# Il36g – Interleukin-36 gamma, Mus musculus

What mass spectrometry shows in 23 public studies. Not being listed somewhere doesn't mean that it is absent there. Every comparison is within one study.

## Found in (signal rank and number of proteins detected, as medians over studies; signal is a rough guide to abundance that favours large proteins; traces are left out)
Hoxb8-derived neutrophils [rank 280 of 3900 (1 study)]
monocytic MDSCs [rank 500 of 1900 (1 study)]
lung neutrophils [rank 840 of 4000 (2 studies, 320 to 1400)]
saliva [rank 770 of 2700 (1 study)]
kidney abscess (Mus musculus with Staphylococcus aureus) [rank 690 of 2100 (1 study)]
bone marrow neutrophils [rank 1200 of 4000 (3 studies, 830 to 1500)]
blood myeloid cells [rank 1400 of 6000 (1 study)]
synovial fluid [rank 1200 of 2000 (1 study)]
abscess interface (Mus musculus with Staphylococcus aureus) [rank 1500 of 2200 (1 study)]
bone marrow [rank 2900 of 7600 (2 studies, 2400 to 3300)]
paw skin [rank 3300 of 6900 (2 studies, 3000 to 3600)]
pelvis [rank 3900 of 6100 (1 study)]
lung [rank 4200 of 6900 (2 studies, 2600 to 5900)]
stomach [rank 4500 of 7700 (3 studies, 2600 to 5100)]
forearm bone [rank 4200 of 6400 (1 study)]
femur [rank 4300 of 6200 (1 study)]

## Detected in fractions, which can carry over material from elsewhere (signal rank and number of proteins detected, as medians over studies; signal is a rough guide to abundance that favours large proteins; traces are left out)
bone marrow neutrophils, neutrophil extracellular traps [rank 340 of 4600 (1 study)]
bone marrow neutrophils, neutrophil extracellular traps (Mus musculus with SFTS virus) [rank 340 of 4200 (1 study)]

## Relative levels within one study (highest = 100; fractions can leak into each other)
stomach 100, bone marrow 78, spleen 56, lung 39
paw skin 100, sciatic nerve 31

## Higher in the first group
neutrophils differentiated from mouse Hoxb8 cells for 4 days vs mouse Hoxb8 cell-derived progenitors, before differentiation; day 4 neutrophils vs day 0 progenitors, control cells: quantified only in d4 control (n=3)
cytoplasmic fraction of livers from 3-month-old C57BL/6 mice; hepatocyte-specific Atg7 knockout vs control: 14×
purified monocytic myeloid-derived suppressor cells differentiated ex vivo from bone marrow of C57BL/6 mice vs ex vivo differentiated bone marrow-derived myeloid cells of C57BL/6 mice cultured in B16F0-MCSF conditioned medium; monocytic MDSC vs TAM: 5.7× (n=3)
back skin of adult mice; imiquimod with vehicle gel vs vehicle gel only: 6.4× (n=6)

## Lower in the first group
membrane fraction of bone marrow cells from INR leukemic mice co-cultured with bone marrow endothelial cells; Compound 27 Elovl1 inhibitor (7 days) vs vehicle: 3.2× (n=3)
cytoplasmic fraction of livers from 3-month-old C57BL/6 mice; p62 S351A knock-in vs p62 wild type, both with hepatocyte Atg7 knockout: 18×
back skin of adult mice; cligosiban vs vehicle gel, both with imiquimod: 1.8× (n=6)
back skin of adult mice; anti-IL-17RA antibody vs vehicle gel, both with imiquimod: 1.6× (n=6)